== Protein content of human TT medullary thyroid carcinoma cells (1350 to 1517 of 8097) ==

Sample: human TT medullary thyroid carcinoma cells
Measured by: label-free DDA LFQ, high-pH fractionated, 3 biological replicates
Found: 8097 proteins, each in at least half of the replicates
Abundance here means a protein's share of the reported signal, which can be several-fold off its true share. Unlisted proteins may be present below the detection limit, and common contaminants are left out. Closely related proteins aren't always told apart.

{"Rank": 1350, "Gene name": "USP10", "Accession": "Q14694", "Name": "Ubiquitin carboxyl-terminal hydrolase 10", "Abundance (%)": 0.014}
{"Rank": 1351, "Gene name": "WFS1", "Accession": "O76024", "Name": "Wolframin", "Abundance (%)": 0.014}
{"Rank": 1352, "Gene name": "NUDT5", "Accession": "Q9UKK9", "Name": "ADP-sugar pyrophosphatase", "Abundance (%)": 0.014}
{"Rank": 1353, "Gene name": "HNRNPAB", "Accession": "Q99729", "Name": "Heterogeneous nuclear ribonucleoprotein A/B", "Abundance (%)": 0.014}
{"Rank": 1354, "Gene name": "SLC25A4", "Accession": "P12235", "Name": "ADP/ATP translocase 1", "Abundance (%)": 0.014}
{"Rank": 1355, "Gene name": "ATRIP", "Accession": "Q8WXE1", "Name": "ATR-interacting protein", "Abundance (%)": 0.014}
{"Rank": 1356, "Gene name": "NPLOC4", "Accession": "Q8TAT6", "Name": "Nuclear protein localization protein 4 homolog", "Abundance (%)": 0.014}
{"Rank": 1357, "Gene name": "TSTD1", "Accession": "Q8NFU3", "Name": "Thiosulfate:glutathione sulfurtransferase", "Abundance (%)": 0.014}
{"Rank": 1358, "Gene name": "CLPB", "Accession": "Q9H078", "Name": "Mitochondrial disaggregase", "Abundance (%)": 0.014}
{"Rank": 1359, "Gene name": "GOLGA4", "Accession": "Q13439", "Name": "Golgin subfamily A member 4", "Abundance (%)": 0.014}
{"Rank": 1360, "Gene name": "CSTF3", "Accession": "Q12996", "Name": "Cleavage stimulation factor subunit 3", "Abundance (%)": 0.014}
{"Rank": 1361, "Gene name": "TFAM", "Accession": "Q00059", "Name": "Transcription factor A, mitochondrial", "Abundance (%)": 0.014}
{"Rank": 1362, "Gene name": "FAHD1", "Accession": "Q6P587", "Name": "Oxaloacetate tautomerase FAHD1, mitochondrial", "Abundance (%)": 0.014}
{"Rank": 1363, "Gene name": "GBF1", "Accession": "Q92538", "Name": "Golgi-specific brefeldin A-resistance guanine nucleotide exchange factor 1", "Abundance (%)": 0.014}
{"Rank": 1364, "Gene name": "FXR2", "Accession": "P51116", "Name": "RNA-binding protein FXR2", "Abundance (%)": 0.014}
{"Rank": 1365, "Gene name": "PTPN11", "Accession": "Q06124", "Name": "Tyrosine-protein phosphatase non-receptor type 11", "Abundance (%)": 0.014}
{"Rank": 1366, "Gene name": "EIF3I", "Accession": "Q13347", "Name": "Eukaryotic translation initiation factor 3 subunit I", "Abundance (%)": 0.014}
{"Rank": 1367, "Gene name": "EXOC7", "Accession": "Q9UPT5", "Name": "Exocyst complex component 7", "Abundance (%)": 0.014}
{"Rank": 1368, "Gene name": "PBXIP1", "Accession": "Q96AQ6", "Name": "Pre-B-cell leukemia transcription factor-interacting protein 1", "Abundance (%)": 0.014}
{"Rank": 1369, "Gene name": "ACADM", "Accession": "P11310", "Name": "Medium-chain specific acyl-CoA dehydrogenase, mitochondrial", "Abundance (%)": 0.014}
{"Rank": 1370, "Gene name": "CYB5B", "Accession": "O43169", "Name": "Cytochrome b5 type B", "Abundance (%)": 0.014}
{"Rank": 1371, "Gene name": "UFC1", "Accession": "Q9Y3C8", "Name": "Ubiquitin-fold modifier-conjugating enzyme 1", "Abundance (%)": 0.014}
{"Rank": 1372, "Gene name": "TPT1", "Accession": "P13693", "Name": "Translationally-controlled tumor protein", "Abundance (%)": 0.014}
{"Rank": 1373, "Gene name": "SNCG", "Accession": "O76070", "Name": "Gamma-synuclein", "Abundance (%)": 0.014}
{"Rank": 1374, "Gene name": "AP2M1", "Accession": "Q96CW1", "Name": "AP-2 complex subunit mu", "Abundance (%)": 0.014}
{"Rank": 1375, "Gene name": "PTCD3", "Accession": "Q96EY7", "Name": "Small ribosomal subunit protein mS39", "Abundance (%)": 0.014}
{"Rank": 1376, "Gene name": "ZC3H11A", "Accession": "O75152", "Name": "Zinc finger CCCH domain-containing protein 11A", "Abundance (%)": 0.014}
{"Rank": 1377, "Gene name": "ATP5MK", "Accession": "Q96IX5", "Name": "ATP synthase F(0) complex subunit k, mitochondrial", "Abundance (%)": 0.014}
{"Rank": 1378, "Gene name": "CSDE1", "Accession": "O75534", "Name": "Cold shock domain-containing protein E1", "Abundance (%)": 0.014}
{"Rank": 1379, "Gene name": "LUC7L2", "Accession": "Q9Y383", "Name": "Putative RNA-binding protein Luc7-like 2", "Abundance (%)": 0.014}
{"Rank": 1380, "Gene name": "DIAPH1", "Accession": "O60610", "Name": "Protein diaphanous homolog 1", "Abundance (%)": 0.014}
{"Rank": 1381, "Gene name": "RRM1", "Accession": "P23921", "Name": "Ribonucleoside-diphosphate reductase large subunit", "Abundance (%)": 0.014}
{"Rank": 1382, "Gene name": "RBM47", "Accession": "A0AV96", "Name": "RNA-binding protein 47", "Abundance (%)": 0.014}
{"Rank": 1383, "Gene name": "BOLA2", "Accession": "Q9H3K6", "Name": "BolA-like protein 2", "Abundance (%)": 0.014}
{"Rank": 1384, "Gene name": "LMO7", "Accession": "Q8WWI1", "Name": "LIM domain only protein 7", "Abundance (%)": 0.014}
{"Rank": 1385, "Gene name": "PIN1", "Accession": "Q13526", "Name": "Peptidyl-prolyl cis-trans isomerase NIMA-interacting 1", "Abundance (%)": 0.014}
{"Rank": 1386, "Gene name": "TMEM43", "Accession": "Q9BTV4", "Name": "Transmembrane protein 43", "Abundance (%)": 0.014}
{"Rank": 1387, "Gene name": "PRKAR2A", "Accession": "P13861", "Name": "cAMP-dependent protein kinase type II-alpha regulatory subunit", "Abundance (%)": 0.014}
{"Rank": 1388, "Gene name": "USP47", "Accession": "Q96K76", "Name": "Ubiquitin carboxyl-terminal hydrolase 47", "Abundance (%)": 0.014}
{"Rank": 1389, "Gene name": "SMU1", "Accession": "Q2TAY7", "Name": "WD40 repeat-containing protein SMU1", "Abundance (%)": 0.014}
{"Rank": 1390, "Gene name": "SLK", "Accession": "Q9H2G2", "Name": "STE20-like serine/threonine-protein kinase", "Abundance (%)": 0.014}
{"Rank": 1391, "Gene name": "GOLGA2", "Accession": "Q08379", "Name": "Golgin subfamily A member 2", "Abundance (%)": 0.014}
{"Rank": 1392, "Gene name": "GFUS", "Accession": "Q13630", "Name": "GDP-L-fucose synthase", "Abundance (%)": 0.014}
{"Rank": 1393, "Gene name": "SPTLC2", "Accession": "O15270", "Name": "Serine palmitoyltransferase 2", "Abundance (%)": 0.014}
{"Rank": 1394, "Gene name": "SRPRA", "Accession": "P08240", "Name": "Signal recognition particle receptor subunit alpha", "Abundance (%)": 0.014}
{"Rank": 1395, "Gene name": "GORASP2", "Accession": "Q9H8Y8", "Name": "Golgi reassembly-stacking protein 2", "Abundance (%)": 0.014}
{"Rank": 1396, "Gene name": "POLR2C", "Accession": "P19387", "Name": "DNA-directed RNA polymerase II subunit RPB3", "Abundance (%)": 0.014}
{"Rank": 1397, "Gene name": "MPDU1", "Accession": "O75352", "Name": "Mannose-P-dolichol utilization defect 1 protein", "Abundance (%)": 0.014}
{"Rank": 1398, "Gene name": "CADPS2", "Accession": "Q86UW7", "Name": "Calcium-dependent secretion activator 2", "Abundance (%)": 0.014}
{"Rank": 1399, "Gene name": "CORO1C", "Accession": "Q9ULV4", "Name": "Coronin-1C", "Abundance (%)": 0.014}
{"Rank": 1400, "Gene name": "GABARAPL2", "Accession": "P60520", "Name": "Gamma-aminobutyric acid receptor-associated protein-like 2", "Abundance (%)": 0.014}
{"Rank": 1401, "Gene name": "PURB", "Accession": "Q96QR8", "Name": "Transcriptional regulator protein Pur-beta", "Abundance (%)": 0.014}
{"Rank": 1402, "Gene name": "DCX", "Accession": "O43602", "Name": "Neuronal migration protein doublecortin", "Abundance (%)": 0.014}
{"Rank": 1403, "Gene name": "GRSF1", "Accession": "Q12849", "Name": "G-rich sequence factor 1", "Abundance (%)": 0.014}
{"Rank": 1404, "Gene name": "NTPCR", "Accession": "Q9BSD7", "Name": "Cancer-related nucleoside-triphosphatase", "Abundance (%)": 0.014}
{"Rank": 1405, "Gene name": "MTSS1", "Accession": "O43312", "Name": "Protein MTSS 1", "Abundance (%)": 0.014}
{"Rank": 1406, "Gene name": "GNL3", "Accession": "Q9BVP2", "Name": "Guanine nucleotide-binding protein-like 3", "Abundance (%)": 0.014}
{"Rank": 1407, "Gene name": "ACSL1", "Accession": "P33121", "Name": "Long-chain-fatty-acid--CoA ligase 1", "Abundance (%)": 0.013}
{"Rank": 1408, "Gene name": "SERPINI1", "Accession": "Q99574", "Name": "Neuroserpin", "Abundance (%)": 0.013}
{"Rank": 1409, "Gene name": "YME1L1", "Accession": "Q96TA2", "Name": "ATP-dependent zinc metalloprotease YME1L1", "Abundance (%)": 0.013}
{"Rank": 1410, "Gene name": "SKIC2", "Accession": "Q15477", "Name": "Superkiller complex protein 2", "Abundance (%)": 0.013}
{"Rank": 1411, "Gene name": "BCAT2", "Accession": "O15382", "Name": "Branched-chain-amino-acid aminotransferase, mitochondrial", "Abundance (%)": 0.013}
{"Rank": 1412, "Gene name": "ABHD11", "Accession": "Q8NFV4", "Name": "sn-1-specific diacylglycerol lipase ABHD11", "Abundance (%)": 0.013}
{"Rank": 1413, "Gene name": "CSTF2T", "Accession": "Q9H0L4", "Name": "Cleavage stimulation factor subunit 2 tau variant", "Abundance (%)": 0.013}
{"Rank": 1414, "Gene name": "MDN1", "Accession": "Q9NU22", "Name": "Midasin", "Abundance (%)": 0.013}
{"Rank": 1415, "Gene name": "TBL2", "Accession": "Q9Y4P3", "Name": "Transducin beta-like protein 2", "Abundance (%)": 0.013}
{"Rank": 1416, "Gene name": "PPP1CB", "Accession": "P62140", "Name": "Serine/threonine-protein phosphatase PP1-beta catalytic subunit", "Abundance (%)": 0.013}
{"Rank": 1417, "Gene name": "CENPV", "Accession": "Q7Z7K6", "Name": "Centromere protein V", "Abundance (%)": 0.013}
{"Rank": 1418, "Gene name": "EBNA1BP2", "Accession": "Q99848", "Name": "Probable rRNA-processing protein EBP2", "Abundance (%)": 0.013}
{"Rank": 1419, "Gene name": "HDAC2", "Accession": "Q92769", "Name": "Histone deacetylase 2", "Abundance (%)": 0.013}
{"Rank": 1420, "Gene name": "PDCD4", "Accession": "Q53EL6", "Name": "Programmed cell death protein 4", "Abundance (%)": 0.013}
{"Rank": 1421, "Gene name": "ARFIP1", "Accession": "P53367", "Name": "Arfaptin-1", "Abundance (%)": 0.013}
{"Rank": 1422, "Gene name": "GPRIN1", "Accession": "Q7Z2K8", "Name": "G protein-regulated inducer of neurite outgrowth 1", "Abundance (%)": 0.013}
{"Rank": 1423, "Gene name": "APP", "Accession": "P05067", "Name": "Amyloid-beta precursor protein", "Abundance (%)": 0.013}
{"Rank": 1424, "Gene name": "GSK3B", "Accession": "P49841", "Name": "Glycogen synthase kinase-3 beta", "Abundance (%)": 0.013}
{"Rank": 1425, "Gene name": "ITGA2", "Accession": "P17301", "Name": "Integrin alpha-2", "Abundance (%)": 0.013}
{"Rank": 1426, "Gene name": "ARSA", "Accession": "P15289", "Name": "Arylsulfatase A", "Abundance (%)": 0.013}
{"Rank": 1427, "Gene name": "SMARCB1", "Accession": "Q12824", "Name": "SWI/SNF-related matrix-associated actin-dependent regulator of chromatin subfamily B member 1", "Abundance (%)": 0.013}
{"Rank": 1428, "Gene name": "ATP9A", "Accession": "O75110", "Name": "Probable phospholipid-transporting ATPase IIA", "Abundance (%)": 0.013}
{"Rank": 1429, "Gene name": "HNRNPLL", "Accession": "Q8WVV9", "Name": "Heterogeneous nuclear ribonucleoprotein L-like", "Abundance (%)": 0.013}
{"Rank": 1430, "Gene name": "PBRM1", "Accession": "Q86U86", "Name": "Protein polybromo-1", "Abundance (%)": 0.013}
{"Rank": 1431, "Gene name": "LSS", "Accession": "P48449", "Name": "Lanosterol synthase", "Abundance (%)": 0.013}
{"Rank": 1432, "Gene name": "ABCB6", "Accession": "Q9NP58", "Name": "ATP-binding cassette sub-family B member 6", "Abundance (%)": 0.013}
{"Rank": 1433, "Gene name": "BCL2L13", "Accession": "Q9BXK5", "Name": "Bcl-2-like protein 13", "Abundance (%)": 0.013}
{"Rank": 1434, "Gene name": "PDAP1", "Accession": "Q13442", "Name": "28 kDa heat- and acid-stable phosphoprotein", "Abundance (%)": 0.013}
{"Rank": 1435, "Gene name": "CADM1", "Accession": "Q9BY67", "Name": "Cell adhesion molecule 1", "Abundance (%)": 0.013}
{"Rank": 1436, "Gene name": "MGST2", "Accession": "Q99735", "Name": "Microsomal glutathione S-transferase 2", "Abundance (%)": 0.013}
{"Rank": 1437, "Gene name": "EIF6", "Accession": "P56537", "Name": "Eukaryotic translation initiation factor 6", "Abundance (%)": 0.013}
{"Rank": 1438, "Gene name": "THEM6", "Accession": "Q8WUY1", "Name": "Protein THEM6", "Abundance (%)": 0.013}
{"Rank": 1439, "Gene name": "RBBP7", "Accession": "Q16576", "Name": "Histone-binding protein RBBP7", "Abundance (%)": 0.013}
{"Rank": 1440, "Gene name": "EIF3H", "Accession": "O15372", "Name": "Eukaryotic translation initiation factor 3 subunit H", "Abundance (%)": 0.013}
{"Rank": 1441, "Gene name": "CPOX", "Accession": "P36551", "Name": "Oxygen-dependent coproporphyrinogen-III oxidase, mitochondrial", "Abundance (%)": 0.013}
{"Rank": 1442, "Gene name": "DSTN", "Accession": "P60981", "Name": "Destrin", "Abundance (%)": 0.013}
{"Rank": 1443, "Gene name": "PES1", "Accession": "O00541", "Name": "Pescadillo homolog", "Abundance (%)": 0.013}
{"Rank": 1444, "Gene name": "GOLIM4", "Accession": "O00461", "Name": "Golgi integral membrane protein 4", "Abundance (%)": 0.013}
{"Rank": 1445, "Gene name": "MEX3D", "Accession": "Q86XN8", "Name": "RNA-binding protein MEX3D", "Abundance (%)": 0.013}
{"Rank": 1446, "Gene name": "COTL1", "Accession": "Q14019", "Name": "Coactosin-like protein", "Abundance (%)": 0.013}
{"Rank": 1447, "Gene name": "DNM1", "Accession": "Q05193", "Name": "Dynamin-1", "Abundance (%)": 0.013}
{"Rank": 1448, "Gene name": "PTGFRN", "Accession": "Q9P2B2", "Name": "Prostaglandin F2 receptor negative regulator", "Abundance (%)": 0.013}
{"Rank": 1449, "Gene name": "ATAD1", "Accession": "Q8NBU5", "Name": "Outer mitochondrial transmembrane helix translocase", "Abundance (%)": 0.013}
{"Rank": 1450, "Gene name": "DCTN4", "Accession": "Q9UJW0", "Name": "Dynactin subunit 4", "Abundance (%)": 0.013}
{"Rank": 1451, "Gene name": "NIFK", "Accession": "Q9BYG3", "Name": "MKI67 FHA domain-interacting nucleolar phosphoprotein", "Abundance (%)": 0.013}
{"Rank": 1452, "Gene name": "UQCRH", "Accession": "P07919", "Name": "Cytochrome b-c1 complex subunit 6, mitochondrial", "Abundance (%)": 0.013}
{"Rank": 1453, "Gene name": "PIGT", "Accession": "Q969N2", "Name": "GPI-anchor transamidase component PIGT", "Abundance (%)": 0.013}
{"Rank": 1454, "Gene name": "CCDC124", "Accession": "Q96CT7", "Name": "Coiled-coil domain-containing protein 124", "Abundance (%)": 0.013}
{"Rank": 1455, "Gene name": "SRI", "Accession": "P30626", "Name": "Sorcin", "Abundance (%)": 0.013}
{"Rank": 1456, "Gene name": "HINT2", "Accession": "Q9BX68", "Name": "Adenosine 5'-monophosphoramidase HINT2", "Abundance (%)": 0.013}
{"Rank": 1457, "Gene name": "PAPOLA", "Accession": "P51003", "Name": "Poly(A) polymerase alpha", "Abundance (%)": 0.013}
{"Rank": 1458, "Gene name": "COX6C", "Accession": "P09669", "Name": "Cytochrome c oxidase subunit 6C", "Abundance (%)": 0.013}
{"Rank": 1459, "Gene name": "UNC45A", "Accession": "Q9H3U1", "Name": "Protein unc-45 homolog A", "Abundance (%)": 0.013}
{"Rank": 1460, "Gene name": "DTYMK", "Accession": "P23919", "Name": "Thymidylate kinase", "Abundance (%)": 0.013}
{"Rank": 1461, "Gene name": "RPS6KA1", "Accession": "Q15418", "Name": "Ribosomal protein S6 kinase alpha-1", "Abundance (%)": 0.013}
{"Rank": 1462, "Gene name": "ABHD10", "Accession": "Q9NUJ1", "Name": "Palmitoyl-protein thioesterase ABHD10, mitochondrial", "Abundance (%)": 0.013}
{"Rank": 1463, "Gene name": "RPLP1", "Accession": "P05386", "Name": "Large ribosomal subunit protein P1", "Abundance (%)": 0.013}
{"Rank": 1464, "Gene name": "LOXL2", "Accession": "Q9Y4K0", "Name": "Lysyl oxidase homolog 2", "Abundance (%)": 0.013}
{"Rank": 1465, "Gene name": "ARL3", "Accession": "P36405", "Name": "ADP-ribosylation factor-like protein 3", "Abundance (%)": 0.013}
{"Rank": 1466, "Gene name": "SNRNP40", "Accession": "Q96DI7", "Name": "U5 small nuclear ribonucleoprotein 40 kDa protein", "Abundance (%)": 0.013}
{"Rank": 1467, "Gene name": "ENAH", "Accession": "Q8N8S7", "Name": "Protein enabled homolog", "Abundance (%)": 0.013}
{"Rank": 1468, "Gene name": "YWHAQ", "Accession": "P27348", "Name": "14-3-3 protein theta", "Abundance (%)": 0.013}
{"Rank": 1469, "Gene name": "FAM162A", "Accession": "Q96A26", "Name": "Protein FAM162A", "Abundance (%)": 0.013}
{"Rank": 1470, "Gene name": "CPSF3", "Accession": "Q9UKF6", "Name": "Cleavage and polyadenylation specificity factor subunit 3", "Abundance (%)": 0.013}
{"Rank": 1471, "Gene name": "ADCK2", "Accession": "Q7Z695", "Name": "Uncharacterized aarF domain-containing protein kinase 2", "Abundance (%)": 0.013}
{"Rank": 1472, "Gene name": "RRP12", "Accession": "Q5JTH9", "Name": "RRP12-like protein", "Abundance (%)": 0.013}
{"Rank": 1473, "Gene name": "LSM2", "Accession": "Q9Y333", "Name": "U6 snRNA-associated Sm-like protein LSm2", "Abundance (%)": 0.013}
{"Rank": 1474, "Gene name": "MYCBP2", "Accession": "O75592", "Name": "E3 ubiquitin-protein ligase MYCBP2", "Abundance (%)": 0.013}
{"Rank": 1475, "Gene name": "PFDN5", "Accession": "Q99471", "Name": "Prefoldin subunit 5", "Abundance (%)": 0.013}
{"Rank": 1476, "Gene name": "NBAS", "Accession": "A2RRP1", "Name": "NBAS subunit of NRZ tethering complex", "Abundance (%)": 0.013}
{"Rank": 1477, "Gene name": "TAGLN3", "Accession": "Q9UI15", "Name": "Transgelin-3", "Abundance (%)": 0.013}
{"Rank": 1478, "Gene name": "ARRB1", "Accession": "P49407", "Name": "Beta-arrestin-1", "Abundance (%)": 0.013}
{"Rank": 1479, "Gene name": "STXBP2", "Accession": "Q15833", "Name": "Syntaxin-binding protein 2", "Abundance (%)": 0.013}
{"Rank": 1480, "Gene name": "PGM2", "Accession": "Q96G03", "Name": "Phosphopentomutase", "Abundance (%)": 0.013}
{"Rank": 1481, "Gene name": "TSG101", "Accession": "Q99816", "Name": "Tumor susceptibility gene 101 protein", "Abundance (%)": 0.013}
{"Rank": 1482, "Gene name": "RPL21", "Accession": "P46778", "Name": "Large ribosomal subunit protein eL21", "Abundance (%)": 0.013}
{"Rank": 1483, "Gene name": "ARID1A", "Accession": "O14497", "Name": "AT-rich interactive domain-containing protein 1A", "Abundance (%)": 0.013}
{"Rank": 1484, "Gene name": "GTF3C1", "Accession": "Q12789", "Name": "General transcription factor 3C polypeptide 1", "Abundance (%)": 0.013}
{"Rank": 1485, "Gene name": "RHOT1", "Accession": "Q8IXI2", "Name": "Mitochondrial Rho GTPase 1", "Abundance (%)": 0.013}
{"Rank": 1486, "Gene name": "TBCE", "Accession": "Q15813", "Name": "Tubulin-specific chaperone E", "Abundance (%)": 0.013}
{"Rank": 1487, "Gene name": "ARFGAP2", "Accession": "Q8N6H7", "Name": "ADP-ribosylation factor GTPase-activating protein 2", "Abundance (%)": 0.013}
{"Rank": 1488, "Gene name": "TMOD3", "Accession": "Q9NYL9", "Name": "Tropomodulin-3", "Abundance (%)": 0.013}
{"Rank": 1489, "Gene name": "RAB21", "Accession": "Q9UL25", "Name": "Ras-related protein Rab-21", "Abundance (%)": 0.013}
{"Rank": 1490, "Gene name": "SRPRB", "Accession": "Q9Y5M8", "Name": "Signal recognition particle receptor subunit beta", "Abundance (%)": 0.013}
{"Rank": 1491, "Gene name": "ZC3HAV1", "Accession": "Q7Z2W4", "Name": "Zinc finger CCCH-type antiviral protein 1", "Abundance (%)": 0.013}
{"Rank": 1492, "Gene name": "EPS15L1", "Accession": "Q9UBC2", "Name": "Epidermal growth factor receptor substrate 15-like 1", "Abundance (%)": 0.013}
{"Rank": 1493, "Gene name": "HOOK1", "Accession": "Q9UJC3", "Name": "Protein Hook homolog 1", "Abundance (%)": 0.013}
{"Rank": 1494, "Gene name": "ABHD14B", "Accession": "Q96IU4", "Name": "Putative protein-lysine deacylase ABHD14B", "Abundance (%)": 0.013}
{"Rank": 1495, "Gene name": "LYPLA1", "Accession": "O75608", "Name": "Acyl-protein thioesterase 1", "Abundance (%)": 0.013}
{"Rank": 1496, "Gene name": "EXOC2", "Accession": "Q96KP1", "Name": "Exocyst complex component 2", "Abundance (%)": 0.013}
{"Rank": 1497, "Gene name": "GALE", "Accession": "Q14376", "Name": "UDP-glucose 4-epimerase", "Abundance (%)": 0.013}
{"Rank": 1498, "Gene name": "PIGS", "Accession": "Q96S52", "Name": "GPI-anchor transamidase component PIGS", "Abundance (%)": 0.013}
{"Rank": 1499, "Gene name": "CHMP2A", "Accession": "O43633", "Name": "Charged multivesicular body protein 2a", "Abundance (%)": 0.013}
{"Rank": 1500, "Gene name": "HIP1R", "Accession": "O75146", "Name": "Huntingtin-interacting protein 1-related protein", "Abundance (%)": 0.013}
{"Rank": 1501, "Gene name": "GPS1", "Accession": "Q13098", "Name": "COP9 signalosome complex subunit 1", "Abundance (%)": 0.013}
{"Rank": 1502, "Gene name": "MANBA", "Accession": "O00462", "Name": "Beta-mannosidase", "Abundance (%)": 0.013}
{"Rank": 1503, "Gene name": "MMS19", "Accession": "Q96T76", "Name": "MMS19 nucleotide excision repair protein homolog", "Abundance (%)": 0.013}
{"Rank": 1504, "Gene name": "HACD3", "Accession": "Q9P035", "Name": "Very-long-chain (3R)-3-hydroxyacyl-CoA dehydratase 3", "Abundance (%)": 0.012}
{"Rank": 1505, "Gene name": "U2AF1", "Accession": "Q01081", "Name": "Splicing factor U2AF 35 kDa subunit", "Abundance (%)": 0.012}
{"Rank": 1506, "Gene name": "ELOC", "Accession": "Q15369", "Name": "Elongin-C", "Abundance (%)": 0.012}
{"Rank": 1507, "Gene name": "UTP14A", "Accession": "Q9BVJ6", "Name": "U3 small nucleolar RNA-associated protein 14 homolog A", "Abundance (%)": 0.012}
{"Rank": 1508, "Gene name": "ANXA11", "Accession": "P50995", "Name": "Annexin A11", "Abundance (%)": 0.012}
{"Rank": 1509, "Gene name": "GSTP1", "Accession": "P09211", "Name": "Glutathione S-transferase P", "Abundance (%)": 0.012}
{"Rank": 1510, "Gene name": "THOC2", "Accession": "Q8NI27", "Name": "THO complex subunit 2", "Abundance (%)": 0.012}
{"Rank": 1511, "Gene name": "VPS26A", "Accession": "O75436", "Name": "Vacuolar protein sorting-associated protein 26A", "Abundance (%)": 0.012}
{"Rank": 1512, "Gene name": "ERO1B", "Accession": "Q86YB8", "Name": "ERO1-like protein beta", "Abundance (%)": 0.012}
{"Rank": 1513, "Gene name": "FMR1", "Accession": "Q06787", "Name": "Fragile X messenger ribonucleoprotein 1", "Abundance (%)": 0.012}
{"Rank": 1514, "Gene name": "MRPL39", "Accession": "Q9NYK5", "Name": "Large ribosomal subunit protein mL39", "Abundance (%)": 0.012}
{"Rank": 1515, "Gene name": "POGZ", "Accession": "Q7Z3K3", "Name": "Pogo transposable element with ZNF domain", "Abundance (%)": 0.012}
{"Rank": 1516, "Gene name": "ATP6V1D", "Accession": "Q9Y5K8", "Name": "V-type proton ATPase subunit D", "Abundance (%)": 0.012}
{"Rank": 1517, "Gene name": "ATP1A3", "Accession": "P13637", "Name": "Sodium/potassium-transporting ATPase subunit alpha-3", "Abundance (%)": 0.012}